**Streptococcus pneumoniae BHN418 in stationary phase: nasal-mimicking metal and sugar medium versus standard chemically defined medium**

The pneumococcal carriage isolate BHN418 (serotype 6B) was grown into stationary phase in a standard glucose-rich chemically defined medium or in a medium adjusted to the metal ion and monosaccharide concentrations found in human nasal fluid. The adapted medium is poor in glucose and in manganese, mimicking the nutrient-limited upper respiratory tract where pneumococci colonize. Whole-cell proteomes were compared to reveal metabolic and virulence-factor adaptation.

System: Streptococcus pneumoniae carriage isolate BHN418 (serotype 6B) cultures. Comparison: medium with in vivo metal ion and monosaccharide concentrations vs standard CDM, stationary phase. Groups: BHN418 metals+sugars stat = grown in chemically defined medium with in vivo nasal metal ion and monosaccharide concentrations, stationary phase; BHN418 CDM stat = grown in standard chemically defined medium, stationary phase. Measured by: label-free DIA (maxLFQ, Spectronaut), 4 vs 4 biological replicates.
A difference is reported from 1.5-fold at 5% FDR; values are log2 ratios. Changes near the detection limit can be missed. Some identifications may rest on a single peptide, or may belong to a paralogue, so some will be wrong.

Of 1506 proteins compared, 198 were higher and 151 lower in “BHN418 metals+sugars stat” than in “BHN418 CDM stat”.

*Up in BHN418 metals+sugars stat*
gene or accession	protein	log2 ratio
BHN100_01373	hypothetical protein	+7.0
BHN100_00777	ABC transporter ATP-binding protein NatA	+6.4
BHN100_01918	Phosphoribosylglycinamide formyltransferase	+6.3
BHN100_01372	hypothetical protein	+6.3
BHN100_01140	Alpha-glycerophosphate oxidase	+6.0
BHN100_01220	hypothetical protein	+6.0
BHN100_01929	PTS system sorbose-specific EIIB component	+5.6
BHN418_02024	hypothetical protein	+5.5
BHN100_00281	hypothetical protein	+5.4
BHN100_01139	Glycerol kinase	+5.1
BHN100_01441	hypothetical protein	+5.0
BHN100_01228	PTS system mannose-specific EIID component	+4.7
BHN100_01350	Putative ABC transporter substrate-binding protein YesO	+4.7
BHN100_01746	Maltose/maltodextrin-binding protein	+4.5
BHN418_01777	hypothetical protein	+4.5
BHN100_01351	PTS system glucose-specific EIICBA component	+4.5
BHN100_01931	PTS system mannose-specific EIID component	+4.5
BHN100_00776	hypothetical protein	+4.5
BHN100_00282	PTS system galactitol-specific EIIC component	+4.4
BHN100_01930	hypothetical protein	+4.4
BHN100_01230	PTS system fructose-specific EIIB component	+4.3
BHN100_01748	Maltose transport system permease protein MalG	+4.2
BHN100_01348	L-arabinose transport system permease protein AraQ	+4.1
BHN100_01218	Ornithine carbamoyltransferase, catabolic	+4.1
BHN100_01371	Bacitracin transport ATP-binding protein BcrA	+4.1
BHN100_01747	hypothetical protein	+4.1
BHN100_01217	Arginine deiminase	+4.0
BHN100_01690	PTS system glucose-specific EIICBA component	+4.0
BHN100_01344	N-acetylneuraminate lyase	+4.0
BHN100_00960	putative ATP-dependent Clp protease ATP-binding subunit	+3.9
BHN418_01329	PTS system lactose-specific EIICB component	+3.9
BHN100_00044	hypothetical protein	+3.8
BHN100_00043	2-dehydro-3-deoxygluconokinase	+3.7
BHN100_01225	L-fucose isomerase	+3.7
BHN100_01219	Carbamate kinase 1	+3.7
BHN100_00284	Beta-galactosidase	+3.6
BHN100_00045	2-dehydro-3-deoxy-D-gluconate 5-dehydrogenase	+3.6
BHN100_01352	Putative N-acetylmannosamine-6-phosphate 2-epimerase	+3.6
BHN100_01799	6-phospho-beta-galactosidase	+3.6
BHN418_00615	Sorbitol dehydrogenase	+3.5
BHN100_01878	hypothetical protein	+3.5
BHN100_00372	Manganese import ATP-binding protein ScaC	+3.4
BHN100_01933	Putative tagatose-6-phosphate ketose/aldose isomerase	+3.4
BHN100_01343	Beta-glucoside kinase	+3.4
BHN100_00047	Unsaturated chondroitin disaccharide hydrolase	+3.3
BHN100_01221	Putative dipeptidase	+3.2
BHN100_01792	Galactose-6-phosphate isomerase subunit LacA	+3.2
BHN100_00331	Lipoprotein LipO	+3.2
BHN100_01797	PTS system lactose-specific EIIA component	+3.2
BHN100_00828	Galactokinase	+3.1
BHN100_00123	Alcohol dehydrogenase 1	+3.1
BHN100_01793	Galactose-6-phosphate isomerase subunit LacB	+3.1
BHN100_00938	Aldehyde-alcohol dehydrogenase	+3.1
BHN100_01869	Pullulanase	+3.1
BHN100_00374	Manganese ABC transporter substrate-binding lipoprotein	+3.0
BHN100_01349	Lactose transport system permease protein LacF	+3.0
BHN100_01928	Beta-galactosidase	+2.9
BHN100_01309	hypothetical protein	+2.9
BHN100_01691	Maltose 6'-phosphate phosphatase	+2.9
BHN100_01227	hypothetical protein	+2.9
BHN100_00500	hypothetical protein	+2.8
BHN100_01795	Tagatose 1,6-diphosphate aldolase	+2.8
BHN100_01353	putative oxidoreductase YjhC	+2.8
BHN100_00847	hypothetical protein	+2.7
BHN100_01798	PTS system lactose-specific EIICB component	+2.7
BHN100_00846	hypothetical protein	+2.7
BHN100_00514	Uracil permease	+2.7
BHN100_02082	4-alpha-glucanotransferase	+2.7
BHN100_01360	Sialidase A	+2.6
BHN100_01233	L-fuculose phosphate aldolase	+2.6
BHN100_01308	putative ABC transporter ATP-binding protein YknY	+2.6
BHN100_00910	Alcohol dehydrogenase	+2.6
BHN100_00874	hypothetical protein	+2.6
BHN100_00829	Galactose-1-phosphate uridylyltransferase	+2.6
BHN100_02081	Maltodextrin phosphorylase	+2.5
BHN100_01813	Glucose-1-phosphate adenylyltransferase	+2.5
BHN100_00280	hypothetical protein	+2.4
BHN100_00242	ABC transporter ATP-binding protein NatA	+2.4
BHN100_01745	Endo-alpha-N-acetylgalactosaminidase	+2.3
BHN100_01008	Trehalose import ATP-binding protein SugC	+2.3
BHN100_01397	hypothetical protein	+2.3
BHN100_00279	hypothetical protein	+2.3
BHN100_01235	Glucitol operon repressor	+2.1
BHN100_00190	hypothetical protein	+2.1
BHN100_00238	Formate acetyltransferase	+2.1
BHN100_01165	hypothetical protein	+2.1
BHN100_01812	Glycogen biosynthesis protein GlgD	+2.1
BHN100_00708	hypothetical protein	+2.0
BHN100_01224	Alcohol dehydrogenase 2	+2.0
BHN100_00336	Glucan 1,6-alpha-glucosidase	+2.0
BHN100_00875	hypothetical protein	+2.0
BHN100_01894	Macrolide export ATP-binding/permease protein MacB	+2.0
BHN100_01934	Aldose 1-epimerase	+2.0
BHN100_00048	PTS system fructose-specific EIIB component	+1.9
BHN100_01426	Thioredoxin	+1.9
BHN100_01267	Putative universal stress protein	+1.9
BHN100_01357	hypothetical protein	+1.8
BHN100_01923	N5-carboxyaminoimidazole ribonucleotide synthase	+1.8
BHN100_00249	4-hydroxymandelate oxidase	+1.8
BHN100_01602	hypothetical protein	+1.8
BHN100_00709	Urocanate reductase	+1.8
BHN100_01389	PTS system trehalose-specific EIIBC component	+1.7
BHN100_01915	Phosphoribosylformylglycinamidine synthase	+1.7
BHN100_01814	1,4-alpha-glucan branching enzyme GlgB	+1.7
BHN100_00755	tRNA 5-hydroxyuridine methyltransferase	+1.7
BHN100_00275	hypothetical protein	+1.7
BHN100_01528	PTS system oligo-beta-mannoside-specific EIIB component	+1.7
BHN100_01914	Phosphoribosylaminoimidazole-succinocarboxamide synthase	+1.7
BHN100_00909	N-acetylgalactosamine-6-phosphate deacetylase	+1.7
BHN100_01851	H(+)/Cl(-) exchange transporter ClcA	+1.7
BHN100_00925	hypothetical protein	+1.7
BHN100_01926	Beta-N-acetylhexosaminidase	+1.7
BHN100_00848	Vitamin B12 import ATP-binding protein BtuD	+1.6
BHN418_01135	hypothetical protein	+1.6
BHN100_01362	Cephalosporin-C deacetylase	+1.5
BHN100_00124	PTS system mannose-specific EIIAB component	+1.4
BHN100_01922	N5-carboxyaminoimidazole ribonucleotide mutase	+1.4
BHN100_01893	hypothetical protein	+1.4
BHN100_01917	Phosphoribosylformylglycinamidine cyclo-ligase	+1.4
BHN100_02028	Putative acetolactate synthase small subunit	+1.4
BHN100_02088	Ribosome hibernation promotion factor	+1.4
BHN100_01916	Amidophosphoribosyltransferase	+1.4
BHN100_00126	PTS system mannose-specific EIID component	+1.4
BHN100_01794	Tagatose-6-phosphate kinase	+1.3
BHN100_00593	Pantothenate kinase	+1.3
BHN100_00963	hypothetical protein	+1.3
BHN100_00826	Alcohol dehydrogenase	+1.3
BHN100_00570	hypothetical protein	+1.3
BHN100_00825	HTH-type transcriptional regulator AdhR	+1.3
BHN100_00435	Alpha-amylase	+1.3
BHN100_00466	Glucosamine-6-phosphate deaminase	+1.2
BHN100_00099	Phosphate acetyltransferase	+1.2
BHN100_02048	hypothetical protein	+1.2
BHN100_01530	Choline trimethylamine-lyase	+1.2
BHN100_00175	Chromate reductase	+1.2
BHN100_02060	Phosphate-binding protein PstS 2	+1.2
BHN100_00967	2-succinylbenzoate--CoA ligase	+1.2
BHN100_01281	Small ribosomal subunit biogenesis GTPase RsgA	+1.2
BHN100_01425	hypothetical protein	+1.1
BHN100_00125	PTS system sorbose-specific EIIC component	+1.1
BHN100_01921	Phosphoribosylamine--glycine ligase	+1.1
BHN100_00877	hypothetical protein	+1.1
BHN100_00274	Vitamin B12 import ATP-binding protein BtuD	+1.1
BHN100_01531	Fructose-6-phosphate aldolase 1	+1.1
BHN100_00255	Carbohydrate acetyl esterase/feruloyl esterase	+1.1
BHN100_01920	Bifunctional purine biosynthesis protein PurH	+1.1
BHN100_00741	hypothetical protein	+1.1
BHN100_01283	Thiamine pyrophosphokinase	+1.1
BHN100_02076	putative manganese/zinc-exporting P-type ATPase	+1.1
BHN418_00642	hypothetical protein	+1.0
BHN100_00304	Glucokinase	+1.0
BHN100_01529	Lichenan permease IIC component	+1.0
BHN418_00643	hypothetical protein	+1.0
BHN100_01586	hypothetical protein	+1.0
BHN100_00461	hypothetical protein	+1.0
BHN100_01148	Carboxynorspermidine/carboxyspermidine decarboxylase	+1.0
BHN100_00921	Acetate kinase	+1.0
BHN100_02027	Acetolactate synthase large subunit	+1.0
BHN100_00196	Putative glutamine amidotransferase	+1.0
BHN100_01718	Tagatose-6-phosphate kinase	+0.9
BHN100_00121	Guanine/hypoxanthine permease PbuO	+0.9
BHN100_01857	Acetoin:2,6-dichlorophenolindophenol oxidoreductase subunit alpha	+0.9
BHN100_00820	Choline transport ATP-binding protein OpuBA	+0.9
BHN100_00229	ABC transporter ATP-binding protein NatA	+0.9
BHN100_02032	L-threonine dehydratase biosynthetic IlvA	+0.9
BHN100_00101	NAD kinase	+0.9
BHN100_01138	hypothetical protein	+0.9
BHN100_01481	hypothetical protein	+0.8
BHN100_01719	PTS system fructose-specific EIIABC component	+0.8
BHN100_01646	NADP-specific glutamate dehydrogenase	+0.8
BHN100_00834	Xanthine phosphoribosyltransferase	+0.8
BHN418_01320	hypothetical protein	+0.8
BHN100_01925	Adenylosuccinate lyase	+0.8
BHN100_01149	Agmatine deiminase	+0.8
BHN100_01479	Cardiolipin synthase	+0.8
BHN100_01263	Catabolite control protein A	+0.8
BHN100_01324	Arginine repressor	+0.7
BHN100_00560	Aminopeptidase N	+0.7
BHN100_01596	Adenylosuccinate synthetase	+0.7
BHN100_01585	hypothetical protein	+0.7
BHN100_00854	Anthranilate synthase component 1	+0.7
BHN100_01454	hypothetical protein	+0.7
BHN100_01806	Phosphoenolpyruvate-protein phosphotransferase	+0.7
BHN100_00503	Carbamoyl-phosphate synthase large chain	+0.7
BHN100_00818	Transcriptional regulator SlyA	+0.7
BHN100_00535	Ribose-phosphate pyrophosphokinase	+0.7
BHN100_01419	hypothetical protein	+0.7
BHN100_01805	Phosphocarrier protein HPr	+0.7
BHN100_01992	Ribonuclease HIII	+0.7
BHN100_00501	hypothetical protein	+0.7
BHN100_01313	tRNA threonylcarbamoyladenosine biosynthesis protein TsaE	+0.6
BHN100_02063	Phosphate import ATP-binding protein PstB 3	+0.6
BHN100_00267	Glutamyl aminopeptidase	+0.6
BHN418_01252	Immunoglobulin A1 protease	+0.6
BHN100_00722	Thioredoxin reductase	+0.6
BHN100_00993	Phenylalanine--tRNA ligase alpha subunit	+0.6
BHN100_01788	Transcriptional regulatory protein WalR	+0.6
BHN100_01686	Inosine-5'-monophosphate dehydrogenase	+0.6

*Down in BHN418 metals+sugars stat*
gene or accession	protein	log2 ratio
BHN418_00286	Argininosuccinate synthase	-7.0
BHN100_02002	Trans-2-decenoyl-[acyl-carrier-protein] isomerase	-5.7
BHN100_00473	hypothetical protein	-4.6
BHN100_01482	Anaerobic ribonucleoside-triphosphate reductase	-3.4
BHN100_00715	hypothetical protein	-3.0
BHN100_01675	DegV domain-containing protein	-3.0
BHN100_00069	hypothetical protein	-3.0
BHN100_00066	Pneumolysin	-2.9
BHN418_00355	hypothetical protein	-2.8
BHN100_02013	Acetyl-coenzyme A carboxylase carboxyl transferase subunit beta	-2.7
BHN100_01485	Uridine kinase	-2.6
BHN100_01815	NADP-dependent glyceraldehyde-3-phosphate dehydrogenase	-2.6
BHN100_00941	Lichenan permease IIC component	-2.6
BHN100_02008	3-oxoacyl-[acyl-carrier-protein] reductase FabG	-2.6
BHN100_01456	hypothetical protein	-2.5
BHN100_01891	hypothetical protein	-2.4
BHN100_02007	Malonyl CoA-acyl carrier protein transacylase	-2.4
BHN100_00774	50S ribosomal protein L35	-2.3
BHN100_01895	Arginine-binding extracellular protein ArtP	-2.3
BHN418_01296	hypothetical protein	-2.3
BHN100_00954	hypothetical protein	-2.3
BHN418_00354	2-[(L-alanin-3-ylcarbamoyl)methyl]-2-hydroxybutanedioate decarboxylase	-2.2
BHN418_01295	Vitamin B12 import ATP-binding protein BtuD	-2.2
BHN418_01271	hypothetical protein	-2.2
BHN100_00068	hypothetical protein	-2.2
BHN418_01294	hypothetical protein	-2.1
BHN100_01483	hypothetical protein	-2.1
BHN100_00451	Phosphate transport system permease protein PstC	-2.1
BHN100_02014	Acetyl-coenzyme A carboxylase carboxyl transferase subunit alpha	-2.1
BHN100_00446	Glutamine-binding periplasmic protein	-2.0
BHN100_01755	Inner membrane protein YbaN	-2.0
BHN100_02011	3-hydroxyacyl-[acyl-carrier-protein] dehydratase FabZ	-2.0
BHN100_02012	Biotin carboxylase	-1.9
BHN100_02009	3-oxoacyl-[acyl-carrier-protein] synthase 2	-1.9
BHN100_00686	Glutamine transport ATP-binding protein GlnQ	-1.9
BHN100_00704	hypothetical protein	-1.8
BHN100_01031	putative ABC transporter ATP-binding protein	-1.8
BHN100_00900	hypothetical protein	-1.8
BHN100_02006	Nitronate monooxygenase	-1.8
BHN100_00995	PTS system beta-glucoside-specific EIIBCA component	-1.7
BHN100_00811	Petrobactin-binding protein YclQ	-1.7
BHN418_01291	hypothetical protein	-1.6
BHN100_01680	hypothetical protein	-1.6
BHN100_01677	Riboflavin biosynthesis protein RibD	-1.6
BHN418_00350	hypothetical protein	-1.5
BHN100_00526	Flavodoxin	-1.5
BHN100_01402	Methionyl-tRNA formyltransferase	-1.4
BHN100_00422	Regulatory protein MsrR	-1.4
BHN100_01337	Sortase A	-1.4
BHN100_01734	hypothetical protein	-1.3
BHN100_00685	L-cystine transport system permease protein YecS	-1.3
BHN100_01042	hypothetical protein	-1.3
BHN100_02070	5-formyltetrahydrofolate cyclo-ligase	-1.3
BHN100_01131	Cell shape-determining protein MreC	-1.3
BHN100_00410	5-methylthioadenosine/S-adenosylhomocysteine deaminase	-1.3
BHN100_00785	hypothetical protein	-1.3
BHN100_00266	Branched-chain amino acid transport system 2 carrier protein	-1.3
BHN100_01484	hypothetical protein	-1.3
BHN100_00942	6-phospho-beta-glucosidase GmuD	-1.2
BHN100_00790	hypothetical protein	-1.2
BHN100_01112	Accessory gene regulator A	-1.2
BHN100_02010	Biotin carboxyl carrier protein of acetyl-CoA carboxylase	-1.2
BHN100_02069	Rhomboid protease GluP	-1.2
BHN100_02086	50S ribosomal protein L9	-1.2
BHN100_00687	Arginine-binding extracellular protein ArtP	-1.2
BHN100_01187	Serine hydroxymethyltransferase	-1.2
BHN100_00761	putative protein-export membrane protein SecG	-1.2
BHN418_02012	hypothetical protein	-1.2
BHN100_00424	Shikimate kinase	-1.2
BHN100_00448	Phosphate import ATP-binding protein PstB 3	-1.2
BHN100_01803	Ribonucleoside-diphosphate reductase subunit alpha 1	-1.2
BHN100_01999	Serine--tRNA ligase	-1.1
BHN100_01455	Putative NrdI-like protein	-1.1
BHN100_01754	putative ABC transporter ATP-binding protein	-1.1
BHN100_01126	Cytoskeleton protein RodZ	-1.1
BHN100_01367	Phospho-2-dehydro-3-deoxyheptonate aldolase, Tyr-sensitive	-1.0
BHN100_01459	DNA mismatch repair protein MutL	-1.0
BHN100_01127	CDP-diacylglycerol--glycerol-3-phosphate 3-phosphatidyltransferase	-1.0
BHN100_01802	Ribonucleoside-diphosphate reductase 2 subunit beta	-1.0
BHN100_00212	Fe-S protein maturation auxiliary factor SufT	-1.0
BHN100_00418	hypothetical protein	-1.0
BHN100_00216	hypothetical protein	-1.0
BHN418_01101	Putative endo-beta-N-acetylglucosaminidase	-1.0
BHN100_00116	Bifunctional folate synthesis protein	-1.0
BHN100_02003	hypothetical protein	-1.0
BHN100_02071	N-acetyldiaminopimelate deacetylase	-1.0
BHN100_01868	30S ribosomal protein S12	-1.0
BHN100_01111	hypothetical protein	-1.0
BHN418_00575	hypothetical protein	-1.0
BHN100_02072	2,3,4,5-tetrahydropyridine-2,6-dicarboxylate N-acetyltransferase	-1.0
BHN100_00758	putative S-adenosyl-L-methionine-dependent methyltransferase TehB	-1.0
BHN100_01009	2-methoxy-6-polyprenyl-1,4-benzoquinol methylase, mitochondrial	-1.0
BHN100_01403	Primosomal protein N'	-0.9
BHN100_00764	Formamidopyrimidine-DNA glycosylase	-0.9
BHN100_00153	ATP-dependent Clp protease ATP-binding subunit ClpX	-0.9
BHN100_01293	Aspartate--ammonia ligase	-0.9
BHN100_00937	hypothetical protein	-0.9
BHN100_02005	Acyl carrier protein	-0.9
BHN100_00512	hypothetical protein	-0.9
BHN100_01368	Phospho-2-dehydro-3-deoxyheptonate aldolase, Phe-sensitive	-0.9
BHN100_00803	dITP/XTP pyrophosphatase	-0.9
BHN100_00078	hypothetical protein	-0.9
BHN100_00428	Chorismate synthase	-0.8
BHN100_01952	hypothetical protein	-0.8
BHN100_00712	Pyridoxal 5'-phosphate synthase subunit PdxS	-0.8
BHN100_00149	hypothetical protein	-0.8
BHN100_00646	Energy-coupling factor transporter transmembrane protein EcfT	-0.8
BHN100_00495	UTP--glucose-1-phosphate uridylyltransferase	-0.8
BHN100_00812	Petrobactin import ATP-binding protein YclP	-0.8
BHN100_01841	Phosphate regulon transcriptional regulatory protein PhoB	-0.8
BHN100_00417	hypothetical protein	-0.8
BHN100_00236	Undecaprenyl-diphosphatase	-0.8
BHN100_00519	Putative phosphatase	-0.8
BHN418_00970	ADP-dependent (S)-NAD(P)H-hydrate dehydratase	-0.8
BHN100_00502	hypothetical protein	-0.8
BHN100_00077	Putative N-acetyl-LL-diaminopimelate aminotransferase	-0.8
BHN100_01471	Aminopeptidase YpdF	-0.8
BHN100_01315	Biofilm regulatory protein A	-0.8
BHN100_01107	Serine protease Do-like HtrA	-0.8
BHN100_01170	Uridylate kinase	-0.7
BHN100_01186	hypothetical protein	-0.7
BHN100_01709	FeS cluster assembly protein SufB	-0.7
BHN100_02033	hypothetical protein	-0.7
BHN100_02092	Cysteine synthase	-0.7
BHN100_01751	Arginine--tRNA ligase	-0.7
BHN100_00156	Nucleotide-binding protein YvcJ	-0.7
BHN100_00296	Peptide methionine sulfoxide reductase MsrA/MsrB	-0.7
BHN100_00449	Phosphate import ATP-binding protein PstB 3	-0.7
BHN100_01172	Conserved virulence factor B	-0.7
BHN100_00458	Acid sugar phosphatase	-0.7
BHN100_01712	hypothetical protein	-0.7
BHN100_01041	hypothetical protein	-0.7
BHN100_00760	Ribonuclease R	-0.7
BHN100_00416	Adapter protein MecA	-0.7
BHN100_01278	putative ABC transporter ATP-binding protein YknY	-0.7
BHN100_01542	Proline--tRNA ligase	-0.7
BHN100_01376		-0.7
BHN100_01508	Adenylate kinase	-0.7
BHN100_01517	2,3-bisphosphoglycerate-dependent phosphoglycerate mutase	-0.7
BHN100_00353	1-acyl-sn-glycerol-3-phosphate acyltransferase	-0.7
BHN100_01582	Ribosome-binding factor A	-0.7
BHN100_00871	Arylsulfatase	-0.7
BHN100_00934	Transketolase	-0.6
BHN100_00431	3-dehydroquinate dehydratase	-0.6
BHN418_00128	hypothetical protein	-0.6
BHN100_01448	Methionine import ATP-binding protein MetN	-0.6
BHN100_00340	Pyridoxine kinase	-0.6
BHN100_01753	DNA mismatch repair protein MutS	-0.6
BHN100_01849	Ribosome biogenesis GTPase A	-0.6
BHN100_01764	hypothetical protein	-0.6
BHN100_01321	Elongation factor 4	-0.6

Many sugar uptake systems rise sharply, including several PTS components and maltose/maltodextrin ABC transporter parts, together with N-acetylneuraminate lyase, glycerol kinase and alpha-glycerophosphate oxidase, and the arginine deiminase pathway enzymes arginine deiminase and catabolic ornithine carbamoyltransferase, indicating a switch to alternative carbon and energy sources. On the lower side are fatty acid synthesis enzymes (FabG, malonyl-CoA-ACP transacylase, acetyl-CoA carboxylase carboxyltransferase subunits and a trans-2-decenoyl-ACP isomerase) and the toxin pneumolysin. Cultures in the two media grow at different rates, so part of the difference may reflect how far each had progressed into stationary phase.